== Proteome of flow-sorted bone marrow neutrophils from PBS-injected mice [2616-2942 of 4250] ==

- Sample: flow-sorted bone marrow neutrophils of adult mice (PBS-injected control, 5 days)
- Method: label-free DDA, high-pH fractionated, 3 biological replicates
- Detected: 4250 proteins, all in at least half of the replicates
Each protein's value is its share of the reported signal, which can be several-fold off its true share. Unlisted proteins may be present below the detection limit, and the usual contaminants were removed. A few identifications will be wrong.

Ccr1: 20 ppm; Prodh: 20 ppm; Ccdc88c: 20 ppm; Golga5: 20 ppm; Gigyf2: 20 ppm; Brix1: 20 ppm; Prim2: 20 ppm; Iah1: 20 ppm; Limk2: 20 ppm; Smarce1: 20 ppm; Tm6sf1: 20 ppm; Pycr2: 20 ppm; Naa10: 20 ppm; Iqsec1: 20 ppm; Lpcat3: 20 ppm, found in 2 of 3; Mad1l1: 20 ppm; Fhip1b: 20 ppm; Cisd2: 20 ppm; Wac: 20 ppm; Hdac4: 20 ppm; Mdm1: 20 ppm; Cep170: 20 ppm; Mob4: 20 ppm; Mknk1: 20 ppm; Mapk7: 20 ppm.
FRRS1: 20 ppm; Ep300: 20 ppm; Ptgr3: 20 ppm; Pigk: 20 ppm; Cog2: 20 ppm; Clptm1l: 20 ppm; Nr3c1: 20 ppm; Fli1: 20 ppm; Smad2: 20 ppm; Fuca1: 20 ppm; Cracr2a: 20 ppm; Hexim1: 20 ppm; Tm9sf4: 19 ppm; Dhrs4: 19 ppm; Gatd1: 19 ppm; Nif3l1: 19 ppm; Pak1ip1: 19 ppm; Abcb7: 19 ppm; Chmp3: 19 ppm; Klhl6: 19 ppm; Ankrd22: 19 ppm; Srgn: 19 ppm; Fbxw11: 19 ppm; Xpo4: 19 ppm; Clec5a: 19 ppm.
Rbbp6: 19 ppm; Ylpm1: 19 ppm; Fcgr2: 19 ppm; Sepsecs: 19 ppm; Ptgr2: 19 ppm; Thoc6: 19 ppm; Atp1b1: 19 ppm; Hide1: 19 ppm; Thoc3: 19 ppm; Cog4: 19 ppm; Gba2: 19 ppm; Klc1: 19 ppm; Snx3: 19 ppm; Prpf38b: 19 ppm; Sytl1: 19 ppm; B2m: 19 ppm, found in 2 of 3; Dnm3: 19 ppm; Mbnl1: 19 ppm, found in 2 of 3; Drap1: 19 ppm; Cwc15: 19 ppm; Dync1li2: 19 ppm; Zmynd11: 19 ppm; Epb41l2: 19 ppm; Malt1: 19 ppm; Kiaa2013: 19 ppm.
Chmp1b2: 19 ppm, found in 2 of 3; Dennd10: 19 ppm; U2af1: 18 ppm; Pef1: 18 ppm; Aoah: 18 ppm; Prdx4: 18 ppm, found in 2 of 3; Sgk3: 18 ppm; Emc2: 18 ppm; Cdk5: 18 ppm; Itga4: 18 ppm; Slc4a2: 18 ppm; Ccpg1: 18 ppm; Ogfrl1: 18 ppm; Q3TQI7 (Splicing factor C9orf78 homolog): 18 ppm; Pepd: 18 ppm; Phip: 18 ppm; Sms: 18 ppm; Sqstm1: 18 ppm; Nfyc: 18 ppm; Pxylp1: 18 ppm; Cept1: 18 ppm; Dcp1a: 18 ppm; Dach1: 18 ppm; Ctdp1: 18 ppm; Nagk: 18 ppm.
Vipas39: 18 ppm; Foxk1: 18 ppm; Rpa2: 18 ppm, found in 2 of 3; Gpaa1: 18 ppm; Mgll: 18 ppm; Kifc1: 18 ppm; Mpp7: 18 ppm; Erg: 18 ppm; Tmem87a: 18 ppm; Tnks1bp1: 18 ppm; Cwc27: 18 ppm; Serpina1d: 18 ppm; Rap2b: 18 ppm; Vps26c: 18 ppm; Chmp4b: 18 ppm; Pole3: 18 ppm; Kat7: 18 ppm; Ndufs4: 18 ppm; Mindy1: 18 ppm, found in 2 of 3; Xpot: 18 ppm; Atp6ap2: 18 ppm; Ubxn6: 18 ppm; Zbtb7b: 18 ppm; Pdxdc1: 18 ppm; Txlna: 18 ppm.
Trappc4: 18 ppm; G3bp2: 18 ppm; Prom1: 18 ppm; Ppie: 18 ppm; Thoc5: 18 ppm; Entpd5: 17 ppm; Exosc4: 17 ppm; Nhp2: 17 ppm; Galt: 17 ppm; Stx17: 17 ppm; Csnk1g1: 17 ppm; Tax1bp1: 17 ppm; Mrto4: 17 ppm; Pik3r6: 17 ppm; Atg16l1: 17 ppm; Tmem71: 17 ppm; Gbp3: 17 ppm; Ciapin1: 17 ppm; Pdk3: 17 ppm; Tmem40: 17 ppm; Pank2: 17 ppm; Spen: 17 ppm; Tdrd7: 17 ppm; Sdhc: 17 ppm; Mfn2: 17 ppm.
Ppig: 17 ppm; Mthfs: 17 ppm; Cycs: 17 ppm; Ccdc9: 17 ppm; Dennd2d: 17 ppm; Fkbp1a: 17 ppm, found in 2 of 3; Skic3: 17 ppm; Ctr9: 17 ppm; Nfatc1: 17 ppm; Riok3: 17 ppm; Ppa2: 17 ppm; Tbce: 17 ppm; Gss: 17 ppm; Dhx36: 17 ppm; Rbm5: 17 ppm; Tmem38b: 17 ppm; Kdsr: 17 ppm; Sod2: 17 ppm; Parp3: 17 ppm; Sphk2: 17 ppm; Saal1: 17 ppm; Ndufs3: 17 ppm; Ubp1: 17 ppm; Tmem256: 17 ppm; Cdc23: 17 ppm.
Cdc16: 17 ppm; Parg: 17 ppm; Mgat1: 17 ppm; Lactb: 17 ppm; Plekhm1: 17 ppm; Glo1: 17 ppm; Eif2b5: 17 ppm; Stambp: 16 ppm; Ctdspl2: 16 ppm; Fabp5: 16 ppm; Braf: 16 ppm; Cbx1: 16 ppm; Snx20: 16 ppm; Dtx3l: 16 ppm; Tlr13: 16 ppm; Nptn: 16 ppm; Nek7: 16 ppm; Erlin1: 16 ppm; Sdhb: 16 ppm; Arrdc1: 16 ppm; Limd2: 16 ppm, found in 2 of 3; Stat2: 16 ppm; Map4k1: 16 ppm; Avl9: 16 ppm; Tbc1d17: 16 ppm.
Tmed5: 16 ppm, found in 2 of 3; Zfyve27: 16 ppm; Ncapd3: 16 ppm, found in 2 of 3; Helb: 16 ppm; Gale: 16 ppm; Emc7: 16 ppm; Mepce: 16 ppm; Galk2: 16 ppm; Comtd1: 16 ppm; Anapc5: 16 ppm; Pola2: 16 ppm; Slc4a1ap: 16 ppm; Nubp1: 16 ppm; Cenpc: 16 ppm; Syf2: 16 ppm; Eipr1: 16 ppm; Zc3h14: 16 ppm; Cfdp1: 16 ppm; Rabl6: 16 ppm; Slc16a1: 16 ppm; Galnt1: 16 ppm; Ndufa12: 16 ppm; Vps4a: 16 ppm; Mcam: 16 ppm; Npc2: 16 ppm.
Ppih: 16 ppm; Atp6v1g1: 16 ppm; Akap8: 16 ppm; Fut8: 16 ppm; Rpe: 16 ppm; Nit1: 16 ppm; Gla: 16 ppm; Sec16a: 16 ppm; Cdk13: 16 ppm; Scaf11: 16 ppm; Inpp5k: 16 ppm; Gapt: 16 ppm; Acy1: 16 ppm; Sntb2: 16 ppm; Acad8: 16 ppm; Mtmr12: 16 ppm; Dnmbp: 16 ppm; Cwf19l1: 16 ppm; Fgfr1op2: 16 ppm; Dennd1c: 16 ppm; Dym: 16 ppm; Osgep: 16 ppm; Mau2: 16 ppm; Tmem205: 16 ppm; Pttg1ip: 16 ppm.
Aldh18a1: 16 ppm; Gls: 16 ppm; Pnpla8: 16 ppm; Emc3: 16 ppm; Ankzf1: 16 ppm; Gabpb1: 15 ppm; Prrc2a: 15 ppm; C2cd5: 15 ppm; Agk: 15 ppm; Tma16: 15 ppm; Gdap2: 15 ppm; Nudt3: 15 ppm; Ap1s2: 15 ppm, found in 2 of 3; Spin1: 15 ppm; Smc5: 15 ppm; Gmpr: 15 ppm; Suds3: 15 ppm; Uvrag: 15 ppm; Abcf3: 15 ppm; Dhdh: 15 ppm; Cep43: 15 ppm; Scly: 15 ppm; Sephs2: 15 ppm; D8Ertd738e: 15 ppm; Nup37: 15 ppm.
Bak1: 15 ppm; Virma: 15 ppm; Ly6c2: 15 ppm; Sp1: 15 ppm; Slc2a6: 15 ppm; Bach1: 15 ppm; Lemd3: 15 ppm; Tgm2: 15 ppm; Atad3a: 15 ppm; Stx18: 15 ppm; Nudt16l1: 15 ppm; Gstt2: 15 ppm; Lzic: 15 ppm; Mug1: 15 ppm; Exosc3: 15 ppm; Os9: 15 ppm; Znf830: 15 ppm; Ccnt1: 15 ppm; Agpat1: 15 ppm; Arfip1: 15 ppm; Dok2: 15 ppm; Ptp4a2: 15 ppm; Hdac2: 15 ppm, found in 2 of 3; Afg3l2: 15 ppm; Txndc12: 15 ppm.
Rybp: 15 ppm; Card6: 15 ppm; Kat8: 15 ppm; Scaf4: 15 ppm; Abca7: 15 ppm; Traf7: 15 ppm; Slc25a1: 15 ppm; Bola2: 15 ppm, found in 2 of 3; Thyn1: 15 ppm; Bod1l: 15 ppm; Rmdn1: 15 ppm; Zwilch: 15 ppm; Papss2: 14 ppm; Ciao1: 14 ppm; Smap: 14 ppm; Tbc1d24: 14 ppm; Dglucy: 14 ppm; Nr2c2: 14 ppm; Ddhd2: 14 ppm; Cnot2: 14 ppm; Skic2: 14 ppm; Csnk1d: 14 ppm; Chit1: 14 ppm; Nudcd1: 14 ppm; Git1: 14 ppm.
Acp3: 14 ppm; Bnip2: 14 ppm.